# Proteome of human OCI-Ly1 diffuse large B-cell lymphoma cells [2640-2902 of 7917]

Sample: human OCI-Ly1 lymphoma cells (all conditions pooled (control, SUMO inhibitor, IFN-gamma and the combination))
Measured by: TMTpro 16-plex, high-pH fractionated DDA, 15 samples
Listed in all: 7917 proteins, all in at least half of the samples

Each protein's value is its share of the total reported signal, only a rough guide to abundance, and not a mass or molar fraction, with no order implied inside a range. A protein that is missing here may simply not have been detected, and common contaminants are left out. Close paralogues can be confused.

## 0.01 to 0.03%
ABCB7 – Iron-sulfur clusters transporter ABCB7, mitochondrial [O75027]
ACAP1 – Arf-GAP with coiled-coil, ANK repeat and PH domain-containing protein 1 [Q15027]
ACBD5 – Acyl-CoA-binding domain-containing protein 5 [Q5T8D3]
ACTR10 – Actin-related protein 10 [Q9NZ32]
ACTR8 – Actin-related protein 8 [Q9H981]
ALDH16A1 – Aldehyde dehydrogenase family 16 member A1 [Q8IZ83]
AMPD2 – AMP deaminase 2 [Q01433]
AMPD3 – AMP deaminase 3 [Q01432]
AP3M1 – AP-3 complex subunit mu-1 [Q9Y2T2]
ARGLU1 – Arginine and glutamate-rich protein 1 [Q9NWB6]
ARHGAP1 – Rho GTPase-activating protein 1 [Q07960]
ARIH2 – E3 ubiquitin-protein ligase ARIH2 [O95376]
ARL8A – ADP-ribosylation factor-like protein 8A [Q96BM9]
ARMT1 – Damage-control phosphatase ARMT1 [Q9H993]
ARPC4 – Actin-related protein 2/3 complex subunit 4 [P59998]
ATG2B – Autophagy-related protein 2 homolog B [Q96BY7]
ATP5IF1 – ATPase inhibitor, mitochondrial [Q9UII2]
ATP5MG – ATP synthase F(0) complex subunit g, mitochondrial [O75964]
ATP6V0A1 – V-type proton ATPase 116 kDa subunit a 1 [Q93050]
AVL9 – Late secretory pathway protein AVL9 homolog [Q8NBF6]
BAG1 – BAG family molecular chaperone regulator 1 [Q99933]
BAG5 – BAG family molecular chaperone regulator 5 [Q9UL15]
BANK1 – B-cell scaffold protein with ankyrin repeats [Q8NDB2]
BCAT1 – Branched-chain-amino-acid aminotransferase, cytosolic [P54687]
BMI1 – Polycomb complex protein BMI-1 [P35226]
BRAT1 – Integrator complex assembly factor BRAT1 [Q6PJG6]
BRPF1 – Peregrin [P55201]
BRWD1 – Bromodomain and WD repeat-containing protein 1 [Q9NSI6]
BSDC1 – BSD domain-containing protein 1 [Q9NW68]
BUB1 – Mitotic checkpoint serine/threonine-protein kinase BUB1 [O43683]
CAMK2G – Calcium/calmodulin-dependent protein kinase type II subunit gamma [Q13555]
CAMSAP1 – Calmodulin-regulated spectrin-associated protein 1 [Q5T5Y3]
CCDC51 – Mitochondrial potassium channel [Q96ER9]
CCDC91 – Coiled-coil domain-containing protein 91 [Q7Z6B0]
CCNK – Cyclin-K [O75909]
CCNT1 – Cyclin-T1 [O60563]
CCP110 – Centriolar coiled-coil protein of 110 kDa [O43303]
CDKAL1 – Threonylcarbamoyladenosine tRNA methylthiotransferase [Q5VV42]
CENPV – Centromere protein V [Q7Z7K6]
CEP152 – Centrosomal protein of 152 kDa [O94986]
CEP76 – Centrosomal protein of 76 kDa [Q8TAP6]
CHCHD2/CHCHD2P9 – Coiled-coil-helix-coiled-coil-helix domain-containing protein 2 [Q9Y6H1]
CHMP5 – Charged multivesicular body protein 5 [Q9NZZ3]
CHMP7 – Charged multivesicular body protein 7 [Q8WUX9]
CISD1 – CDGSH iron-sulfur domain-containing protein 1 [Q9NZ45]
CLPB – Mitochondrial disaggregase [Q9H078]
COG5 – Conserved oligomeric Golgi complex subunit 5 [Q9UP83]
COG7 – Conserved oligomeric Golgi complex subunit 7 [P83436]
COPS6 – COP9 signalosome complex subunit 6 [Q7L5N1]
COPS7B – COP9 signalosome complex subunit 7b [Q9H9Q2]
CTBP1 – C-terminal-binding protein 1 [Q13363]
CYRIA – CYFIP-related Rac1 interactor A [Q9H0Q0]
DAPP1 – Dual adapter for phosphotyrosine and 3-phosphotyrosine and 3-phosphoinositide [Q9UN19]
DDX11/DDX11L8 – ATP-dependent DNA helicase DDX11 [Q96FC9]
DERA – Deoxyribose-phosphate aldolase [Q9Y315]
DERPC – Decreased expression in renal and prostate cancer protein [P0CG12]
DGLUCY – D-glutamate cyclase, mitochondrial [Q7Z3D6]
DNTTIP1 – Deoxynucleotidyltransferase terminal-interacting protein 1 [Q9H147]
DUT – Deoxyuridine 5'-triphosphate nucleotidohydrolase, mitochondrial [P33316]
DYNLRB1 – Dynein light chain roadblock-type 1 [Q9NP97]
DYRK1A – Dual specificity tyrosine-phosphorylation-regulated kinase 1A [Q13627]
EBF1/EBF3 – Transcription factor COE1 [Q9UH73]
ECD – Protein ecdysoneless homolog [O95905]
EDRF1 – Erythroid differentiation-related factor 1 [Q3B7T1]
EFR3A – Protein EFR3 homolog A [Q14156]
EIF1 – Eukaryotic translation initiation factor 1 [P41567]
EIF2AK4 – eIF-2-alpha kinase GCN2 [Q9P2K8]
EIF3K – Eukaryotic translation initiation factor 3 subunit K [Q9UBQ5]
ELP3 – Elongator complex protein 3 [Q9H9T3]
ELP6 – Elongator complex protein 6 [Q0PNE2]
EML3 – Echinoderm microtubule-associated protein-like 3 [Q32P44]
ENSA – Alpha-endosulfine [O43768]
EPM2AIP1 – EPM2A-interacting protein 1 [Q7L775]
F13A1 – Coagulation factor XIII A chain [P00488]
FAF2 – FAS-associated factor 2 [Q96CS3]
FKBP11 – Peptidyl-prolyl cis-trans isomerase FKBP11 [Q9NYL4]
FKBP1A – Peptidyl-prolyl cis-trans isomerase FKBP1A [P62942]
FOXO1 – Forkhead box protein O1 [Q12778]
FSAF1 – 40S small subunit processome assembly factor 1 [Q8NDD1]
FXR2 – RNA-binding protein FXR2 [P51116]
GATD1 – Glutamine amidotransferase-like class 1 domain-containing protein 1 [Q8NB37]
GBE1 – 1,4-alpha-glucan-branching enzyme [Q04446]
GCDH – Glutaryl-CoA dehydrogenase, mitochondrial [Q92947]
GCLM – Glutamate--cysteine ligase regulatory subunit [P48507]
GET3 – ATPase GET3 [O43681]
GFM2 – Ribosome-releasing factor 2, mitochondrial [Q969S9]
GINS3 – DNA replication complex GINS protein PSF3 [Q9BRX5]
GMPR2 – GMP reductase 2 [Q9P2T1]
GNPDA1 – Glucosamine-6-phosphate deaminase 1 [P46926]
GNS – N-acetylglucosamine-6-sulfatase [P15586]
GPD2 – Glycerol-3-phosphate dehydrogenase, mitochondrial [P43304]
GPX4 – Phospholipid hydroperoxide glutathione peroxidase GPX4 [P36969]
GRK6 – G protein-coupled receptor kinase 6 [P43250]
HAUS6 – HAUS augmin-like complex subunit 6 [Q7Z4H7]
HEBP2 – Heme-binding protein 2 [Q9Y5Z4]
HIBCH – 3-hydroxyisobutyryl-CoA hydrolase, mitochondrial [Q6NVY1]
ICE2 – Little elongation complex subunit 2 [Q659A1]
IKZF3 – Zinc finger protein Aiolos [Q9UKT9]
IPO8 – Importin-8 [O15397]
ISCA2 – Iron-sulfur cluster assembly 2 homolog, mitochondrial [Q86U28]
ISY1 – Pre-mRNA-splicing factor ISY1 homolog [Q9ULR0]
ITCH – E3 ubiquitin-protein ligase Itchy homolog [Q96J02]
ITGA4 – Integrin alpha-4 [P13612]
JADE2 – E3 ubiquitin-protein ligase Jade-2 [Q9NQC1]
KEAP1 – Kelch-like ECH-associated protein 1 [Q14145]
KIF18A – Kinesin-like protein KIF18A [Q8NI77]
KNSTRN – Small kinetochore-associated protein [Q9Y448]
LDAH – Lipid droplet-associated hydrolase [Q9H6V9]
LIMA1 – LIM domain and actin-binding protein 1 [Q9UHB6]
LRCH3 – DISP complex protein LRCH3 [Q96II8]
LRRK1 – Leucine-rich repeat serine/threonine-protein kinase 1 [Q38SD2]
LSM14A – Protein LSM14 homolog A [Q8ND56]
MAGT1 – Dolichyl-diphosphooligosaccharide--protein glycosyltransferase subunit MAGT1 [Q9H0U3]
MAP3K7 – Mitogen-activated protein kinase kinase kinase 7 [O43318]
MAPK14 – Mitogen-activated protein kinase 14 [Q16539]
MAPKAPK2 – MAP kinase-activated protein kinase 2 [P49137]
MAPRE2 – Microtubule-associated protein RP/EB family member 2 [Q15555]
MBD1 – Methyl-CpG-binding domain protein 1 [Q9UIS9]
MCAT – Malonyl-CoA-acyl carrier protein transacylase, mitochondrial [Q8IVS2]
MELK – Maternal embryonic leucine zipper kinase [Q14680]
MEPCE – 7SK snRNA methylphosphate capping enzyme [Q7L2J0]
MFN2 – Mitofusin-2 [O95140]
MGAT5 – Alpha-1,6-mannosylglycoprotein 6-beta-N-acetylglucosaminyltransferase A [Q09328]
MGME1 – Mitochondrial genome maintenance exonuclease 1 [Q9BQP7]
MICALL1 – MICAL-like protein 1 [Q8N3F8]
MPHOSPH8 – M-phase phosphoprotein 8 [Q99549]
MPI – Mannose-6-phosphate isomerase [P34949]
MRI1 – Methylthioribose-1-phosphate isomerase [Q9BV20]
MRPL13 – Large ribosomal subunit protein uL13m [Q9BYD1]
MRPL17 – Large ribosomal subunit protein bL17m [Q9NRX2]
MRPL58 – Large ribosomal subunit protein mL62 [Q14197]
MRRF – Ribosome-recycling factor, mitochondrial [Q96E11]
MTCH1 – Mitochondrial carrier homolog 1 [Q9NZJ7]
MTHFR – Methylenetetrahydrofolate reductase (NADPH) [P42898]
MTMR12 – Myotubularin-related protein 12 [Q9C0I1]
MYEF2 – Myelin expression factor 2 [Q9P2K5]
N4BP1 – NEDD4-binding protein 1 [O75113]
NDUFA12 – NADH dehydrogenase [ubiquinone] 1 alpha subcomplex subunit 12 [Q9UI09]
NDUFA4 – Cytochrome c oxidase subunit NDUFA4 [O00483]
NDUFAF2 – NADH dehydrogenase [ubiquinone] 1 alpha subcomplex assembly factor 2 [Q8N183]
NDUFB6 – NADH dehydrogenase [ubiquinone] 1 beta subcomplex subunit 6 [O95139]
NEDD1 – Protein NEDD1 [Q8NHV4]
NFKB2 – Nuclear factor NF-kappa-B p100 subunit [Q00653]
NOSIP – Nitric oxide synthase-interacting protein [Q9Y314]
NSRP1 – Nuclear speckle splicing regulatory protein 1 [Q9H0G5]
NSUN5 – 28S rRNA (cytosine-C(5))-methyltransferase [Q96P11]
NUDT9 – ADP-ribose pyrophosphatase, mitochondrial [Q9BW91]
NUP43 – Nucleoporin Nup43 [Q8NFH3]
OFD1 – Centriole and centriolar satellite protein OFD1 [O75665]
OMA1 – Metalloendopeptidase OMA1, mitochondrial [Q96E52]
OSBPL11 – Oxysterol-binding protein-related protein 11 [Q9BXB4]
OSTF1 – Osteoclast-stimulating factor 1 [Q92882]
PAIP1 – Polyadenylate-binding protein-interacting protein 1 [Q9H074]
PARP12 – Protein mono-ADP-ribosyltransferase PARP12 [Q9H0J9]
PDCL3 – Phosducin-like protein 3 [Q9H2J4]
PDE12 – 2',5'-phosphodiesterase 12 [Q6L8Q7]
PEX11B – Peroxisomal membrane protein 11B [O96011]
PEX14 – Peroxisomal membrane protein PEX14 [O75381]
PICALM – Phosphatidylinositol-binding clathrin assembly protein [Q13492]
PIK3AP1 – Phosphoinositide 3-kinase adapter protein 1 [Q6ZUJ8]
PMF1 – Polyamine-modulated factor 1 [Q6P1K2]
POFUT1 – GDP-fucose protein O-fucosyltransferase 1 [Q9H488]
POLE2 – DNA polymerase epsilon subunit 2 [P56282]
POLR1C – DNA-directed RNA polymerases I and III subunit RPAC1 [O15160]
POLR1F – DNA-directed RNA polymerase I subunit RPA43 [Q3B726]
PPCS – Phosphopantothenate--cysteine ligase [Q9HAB8]
PRCC – Proline-rich protein PRCC [Q92733]
PRDM15 – PR domain zinc finger protein 15 [P57071]
PRKCD – Protein kinase C delta type [Q05655]
PRMT3 – Protein arginine N-methyltransferase 3 [O60678]
PRPF38A – Pre-mRNA-splicing factor 38A [Q8NAV1]
PRPF38B – Pre-mRNA-splicing factor 38B [Q5VTL8]
PSMB10 – Proteasome subunit beta type-10 [P40306]
PSMB7 – Proteasome subunit beta type-7 [Q99436]
PTPN9 – Tyrosine-protein phosphatase non-receptor type 9 [P43378]
PUS1 – Pseudouridylate synthase 1 homolog [Q9Y606]
QNG1 – Queuosine 5'-phosphate N-glycosylase/hydrolase [Q5T6V5]
QRICH1 – Transcriptional regulator QRICH1 [Q2TAL8]
RAC2 – Ras-related C3 botulinum toxin substrate 2 [P15153]
RAD54L2 – Helicase ARIP4 [Q9Y4B4]
RBL1 – Retinoblastoma-like protein 1 [P28749]
RECQL4 – ATP-dependent DNA helicase Q4 [O94761]
RGS14 – Regulator of G-protein signaling 14 [O43566]
RHEB – GTP-binding protein Rheb [Q15382]
RIOK2 – Serine/threonine-protein kinase RIO2 [Q9BVS4]
RNF113A – E3 ubiquitin-protein ligase RNF113A [O15541]
RNPS1 – RNA-binding protein with serine-rich domain 1 [Q15287]
RPE – Ribulose-phosphate 3-epimerase [Q96AT9]
RPS4Y1 – Small ribosomal subunit protein eS4, Y isoform 1 [P22090]
RSRC2 – Arginine/serine-rich coiled-coil protein 2 [Q7L4I2]
SAP130 – Histone deacetylase complex subunit SAP130 [Q9H0E3]
SCCPDH – Saccharopine dehydrogenase-like oxidoreductase [Q8NBX0]
SCML2 – Sex comb on midleg-like protein 2 [Q9UQR0]
SEC24B – Protein transport protein Sec24B [O95487]
SELENOH – Selenoprotein H [Q8IZQ5]
SERPINI1 – Neuroserpin [Q99574]
SFSWAP – Splicing factor, suppressor of white-apricot homolog [Q12872]
SGPP1 – Sphingosine-1-phosphate phosphatase 1 [Q9BX95]
SIPA1 – Signal-induced proliferation-associated protein 1 [Q96FS4]
SIRT1 – NAD-dependent protein deacetylase sirtuin-1 [Q96EB6]
SLC25A15 – Mitochondrial ornithine transporter 1 [Q9Y619]
SLC25A22 – Mitochondrial glutamate carrier 1 [Q9H936]
SLC38A10 – Solute carrier family 38 member 10 [Q9HBR0]
SMARCB1 – SWI/SNF-related matrix-associated actin-dependent regulator of chromatin subfamily B member 1 [Q12824]
SMG6 – Telomerase-binding protein EST1A [Q86US8]
SMNDC1 – Survival of motor neuron-related-splicing factor 30 [O75940]
SNRPD3 – Small nuclear ribonucleoprotein Sm D3 [P62318]
SNTB2 – Beta-2-syntrophin [Q13425]
SNU13 – NHP2-like protein 1 [P55769]
SORD – Sorbitol dehydrogenase [Q00796]
SPG11 – Spatacsin [Q96JI7]
SQSTM1 – Sequestosome-1 [Q13501]
SRFBP1 – Serum response factor-binding protein 1 [Q8NEF9]
SSU72 – RNA polymerase II subunit A C-terminal domain phosphatase SSU72 [Q9NP77]
STRIP1 – Striatin-interacting protein 1 [Q5VSL9]
STRN4 – Striatin-4 [Q9NRL3]
STX12 – Syntaxin-12 [Q86Y82]
STX5 – Syntaxin-5 [Q13190]
SUN2 – SUN domain-containing protein 2 [Q9UH99]
SURF6 – Surfeit locus protein 6 [O75683]
SYNJ1 – Synaptojanin-1 [O43426]
TAB1 – TGF-beta-activated kinase 1 and MAP3K7-binding protein 1 [Q15750]
TBL2 – Transducin beta-like protein 2 [Q9Y4P3]
TDRD3 – Tudor domain-containing protein 3 [Q9H7E2]
TEX264 – Testis-expressed protein 264 [Q9Y6I9]
TFG – Protein TFG [Q92734]
THEMIS2 – Protein THEMIS2 [Q5TEJ8]
TMED10 – Transmembrane emp24 domain-containing protein 10 [P49755]
TMED2 – Transmembrane emp24 domain-containing protein 2 [Q15363]
TMEM209 – Transmembrane protein 209 [Q96SK2]
TNRC6A – Trinucleotide repeat-containing gene 6A protein [Q8NDV7]
TP53 – Cellular tumor antigen p53 [P04637]
TRA2B – Transformer-2 protein homolog beta [P62995]
TRABD – TraB domain-containing protein [Q9H4I3]
TRIP13 – Pachytene checkpoint protein 2 homolog [Q15645]
TRMT5 – tRNA (guanine(37)-N(1))-methyltransferase [Q32P41]
TTC5 – Tetratricopeptide repeat protein 5 [Q8N0Z6]
TTI1 – TELO2-interacting protein 1 homolog [O43156]
TUBB8 – Tubulin beta-8 chain [Q3ZCM7]
TYMP – Thymidine phosphorylase [P19971]
UQCRB – Cytochrome b-c1 complex subunit 7 [P14927]
UVRAG – UV radiation resistance-associated gene protein [Q9P2Y5]
VPS28 – Vacuolar protein sorting-associated protein 28 homolog [Q9UK41]
VPS45 – Vacuolar protein sorting-associated protein 45 [Q9NRW7]
WDR12 – Ribosome biogenesis protein WDR12 [Q9GZL7]
WDR18 – WD repeat-containing protein 18 [Q9BV38]
WDR26 – WD repeat-containing protein 26 [Q9H7D7]
WDR37 – WD repeat-containing protein 37 [Q9Y2I8]
WDR4 – tRNA (guanine-N(7)-)-methyltransferase non-catalytic subunit WDR4 [P57081]
WDR74 – WD repeat-containing protein 74 [Q6RFH5]
XPC – DNA repair protein complementing XP-C cells [Q01831]
XRCC1 – DNA repair protein XRCC1 [P18887]
YEATS2 – YEATS domain-containing protein 2 [Q9ULM3]
ZC3H3 – Zinc finger CCCH domain-containing protein 3 [Q8IXZ2]
ZC3H8 – Zinc finger CCCH domain-containing protein 8 [Q8N5P1]
ZFYVE1 – Zinc finger FYVE domain-containing protein 1 [Q9HBF4]
ZNF106 – Zinc finger protein 106 [Q9H2Y7]
ZNF280C – Zinc finger protein 280C [Q8ND82]
ZNF512B – Zinc finger protein 512B [Q96KM6]
ZNF592 – Zinc finger protein 592 [Q92610]
ZNF644 – Zinc finger protein 644 [Q9H582]
ZNF800 – Zinc finger protein 800 [Q2TB10]
ZNRD2 – Protein ZNRD2 [O60232]